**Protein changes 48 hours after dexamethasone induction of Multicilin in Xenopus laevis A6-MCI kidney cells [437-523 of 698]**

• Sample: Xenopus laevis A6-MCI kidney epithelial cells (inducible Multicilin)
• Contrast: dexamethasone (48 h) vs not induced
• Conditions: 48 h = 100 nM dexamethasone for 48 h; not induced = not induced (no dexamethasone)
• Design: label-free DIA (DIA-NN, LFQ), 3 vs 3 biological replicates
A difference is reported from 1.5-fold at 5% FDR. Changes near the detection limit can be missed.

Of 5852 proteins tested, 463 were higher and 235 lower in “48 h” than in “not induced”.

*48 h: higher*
Retinoic acid receptor responder (Tazarotene induced) 1 L homeolog isoform X1 (rarres1.L): 2.1×, 3/3 agree, q=0.007; Calcium/calmodulin-dependent protein kinase type II delta chain (camk2d): 2.1×, 3/3 agree, q=0.02; Core histone macro-H2A (macroh2a2.S): 2.1×, 3/3 agree, q=0.005; creatine kinase (ckb.L): 2.1×, 3/3 agree, q=0.0003; Kinesin-like protein (LOC108702080): 2.1×, 3/3 agree, q=0.002; RNA polymerase II-associated protein 3 (rpap3): 2.1×, 3/3 agree, q=5e-05; Alpha-1,4 glucan phosphorylase (pygm.S): 2.1×, 3/3 agree, q=0.0001; Hydroxyacylglutathione hydrolase L homeolog isoform X1 (hagh.L): 2.1×, 3/3 agree, q=0.002; cysteine--tRNA ligase (cars1.S): 2.1×, 3/3 agree, q=1e-05; Core histone macro-H2A (macroh2a2.L): 2.1×, 3/3 agree, q=0.005; Cordon-bleu protein-like 1 isoform X1 (LOC108702973): 2.1×, 3/3 agree, q=0.002; Store-operated calcium entry-associated regulatory factor (saraf): 2.1×, 3/3 agree, q=0.0005; Rhophilin-2-B (rhpn2-b): 2.1×, 3/3 agree, q=0.004; ATP-dependent Clp protease ATP-binding subunit clpX-like, mitochondrial isoform X1 (clpx.S): 2.1×, 3/3 agree, q=0.0004; Adenylate kinase isoenzyme 1 (ak1.L): 2.1×, 3/3 agree, q=3e-05; Nucleoside diphosphate kinase (nme4.S): 2.1×, 3/3 agree, q=0.0003; Sortilin-related receptor (sorl1.L): 2.1×, 3/3 agree, q=0.005; Aminoadipate-semialdehyde synthase L homeolog isoform X1 (aass.L): 2×, 3/3 agree, q=6e-05; NADPH:adrenodoxin oxidoreductase, mitochondrial (fdxr.L): 2×, 3/3 agree, q=3e-05; RuvB-like helicase (ruvbl1.L): 2×, 3/3 agree, q=0.001; G-protein-signaling modulator 1 isoform X1 (gpsm1.L): 2×, 3/3 agree, q=0.0006; Cytochrome P450 family 4 subfamily B member 1 L homeolog isoform X1 (cyp4b1.2.L): 2×, 3/3 agree, q=0.0002; LOC100036876 protein (cyp4b1.5.L): 1.9×, 3/3 agree, q=0.0003; Annexin (anxa1.2.S): 1.9×, 3/3 agree, q=0.0001; Calcyclin-binding protein (cacybp.L): 1.9×, 3/3 agree, q=0.001; Receptor protein-tyrosine kinase (egfr.L): 1.9×, 3/3 agree, q=0.0006; Nucleobindin 1 L homeolog isoform X1 (nucb1.L): 1.9×, 3/3 agree, q=0.001; Doublecortin domain-containing protein 2 isoform X1 (dcdc2.S): 1.9×, 3/3 agree, q=0.0004; MGC132149 protein (ubap2.L): 1.9×, 3/3 agree, q=0.0004.
PDZ and LIM domain 4 L homeolog (pdlim4.L): 1.9×, 3/3 agree, q=0.002; Calcipressin-3 (rcan3.L): 1.9×, 3/3 agree, q=6e-05; Coenzyme Q-binding protein COQ10 homolog A, mitochondrial-like (coq10a.S): 1.9×, 3/3 agree, q=0.001; 60S ribosomal protein L21 (rpl21.L): 1.9×, 3/3 agree, q=0.002; Mitochondrial import inner membrane translocase subunit (timm9.S): 1.9×, 3/3 agree, q=0.04; Prefoldin subunit 1 (pfdn1.L): 1.9×, 3/3 agree, q=0.0008; Asparagine synthetase [glutamine-hydrolyzing] (asns.L): 1.9×, 3/3 agree, q=0.0004; Transmembrane 9 superfamily member (tm9sf1.L): 1.9×, 3/3 agree, q=0.0008; Provisional ortholog of cytochrome P450, family 2, subfamily j, polypeptide 6 S homeolog isoform X1 (XB5815362.S): 1.9×, 3/3 agree, q=0.002; ADP-ribosylation factor-like protein 3 (arl3.L): 1.9×, 3/3 agree, q=0.007; A-kinase anchor protein 9 isoform X1 (LOC108718477): 1.9×, 3/3 agree, q=0.002; FYVE, RhoGEF and PH domain-containing protein 4 isoform X1 (fgd4.L): 1.9×, 3/3 agree, q=0.007.

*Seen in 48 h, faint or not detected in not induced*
Cilia- and flagella-associated protein 61 isoform X1 (LOC108716634): 3/3 replicates; Dynein heavy chain 6, axonemal (LOC108706776): 3/3 replicates; Regulator of G-protein signaling 22 isoform X1 (rgs22.L): 3/3 replicates; Double Zinc ribbon and Ankyrin repeat-containing protein 1 isoform X1 (dzank1.L): 3/3 replicates; MGC84531 protein (saxo2.L): 3/3 replicates; Coiled-coil domain-containing protein 180 isoform X1 (LOC108699929): 3/3 replicates.

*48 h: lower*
Tubulin alpha chain (tuba4b.S): 1.7×, 3/3 agree, q=0.0002; Lamin B2 S homeolog (lmnb2.S): 1.6×, 3/3 agree, q=0.004; Cation-independent mannose-6-phosphate receptor (igf2r.L): 1.6×, 3/3 agree, q=0.001; Adducin 1 S homeolog isoform X1 (add1.S): 1.6×, 3/3 agree, q=0.01; Maspardin (spg21.L): 1.6×, 3/3 agree, q=0.001; ELKS/Rab6-interacting/CAST family member 1 isoform X1 (erc1.S): 1.6×, 3/3 agree, q=0.0007; RNA binding protein with multiple splicing L homeolog isoform X1 (rbpms.L): 1.6×, 3/3 agree, q=0.009; Sister chromatid cohesion protein DCC1 (dscc1): 1.6×, 3/3 agree, q=0.02; Ribonuclease H2 subunit B (rnaseh2b): 1.6×, 3/3 agree, q=0.003; Uncharacterized protein LOC494812 isoform X1 (XB5962542.S): 1.6×, 3/3 agree, q=0.009; Protein transport protein Sec31A isoform X1 (LOC108711672): 1.6×, 3/3 agree, q=0.0006.
Neuron navigator 1 isoform X1 (nav1.L): 1.6×, 3/3 agree, q=0.002; Protein phosphatase 1H isoform X1 (ppm1j.L): 1.6×, 3/3 agree, q=0.0008; Sulfotransferase (LOC108703926): 1.6×, 3/3 agree, q=0.01; LOC100036965 protein (stard4.L): 1.6×, 3/3 agree, q=0.0002; Fatty acid synthase (fasn.L): 1.6×, 3/3 agree, q=0.01; Epb7.2-prov protein (stom.L): 1.6×, 3/3 agree, q=0.0007; Uncharacterized protein LOC108701742 isoform X1 (LOC108701742): 1.6×, 3/3 agree, q=0.01; E3 ubiquitin-protein ligase (ubr1.L): 1.6×, 3/3 agree, q=0.003; Structural maintenance of chromosomes protein 6 (smc6): 1.6×, 3/3 agree, q=0.005; Helicase with zinc finger domain 2-like isoform X2 (LOC108700953): 1.6×, 3/3 agree, q=0.002; CD59 glycoprotein (LOC108713781): 1.6×, 3/3 agree, q=0.0002.
Protein phosphatase 6 regulatory subunit 2 L homeolog isoform X1 (ppp6r2.L): 1.6×, 3/3 agree, q=0.02; Claudin (cldn7.L): 1.6×, 3/3 agree, q=0.04; Ergosterol biosynthesis 28 homolog L homeolog isoform X1 (erg28.L): 1.6×, 3/3 agree, q=0.02; Metalloproteinase inhibitor 1 (timp-1.S): 1.6×, 3/3 agree, q=0.03; Lysosomal-associated protein transmembrane 4 alpha S homeolog (laptm4a.S): 1.6×, 3/3 agree, q=0.02; Fibroblast growth factor-binding protein 1 (fgfbp1.L): 1.6×, 3/3 agree, q=0.008; Lamin-A (lmna): 1.6×, 3/3 agree, q=0.02; Actinin alpha 1 L homeolog isoform X1 (actn1.L): 1.6×, 3/3 agree, q=0.003; Gas7 protein (gas7.L): 1.6×, 3/3 agree, q=0.008; Lamin-B2.L (lmnb2.L): 1.6×, 3/3 agree, q=0.003; Ribonuclease (rnaseh2a.L): 1.6×, 3/3 agree, q=0.002.
STAM binding protein S homeolog isoform X1 (stambp.S): 1.6×, 3/3 agree, q=0.01; Galectin (lgals8.S): 1.6×, 3/3 agree, q=0.02; Legumain (lgmn.S): 1.6×, 3/3 agree, q=0.0004; Smoothelin-like protein 2 (smtnl2.L): 1.6×, 3/3 agree, q=0.01; Formin homology 2 domain containing 1 L homeolog (fhod1.L): 1.6×, 3/3 agree, q=0.001; Uncharacterized protein XB5729910.S isoform X1 (XB5729910.S): 1.6×, 3/3 agree, q=0.02; ATP-citrate synthase (acly.L): 1.6×, 3/3 agree, q=0.002.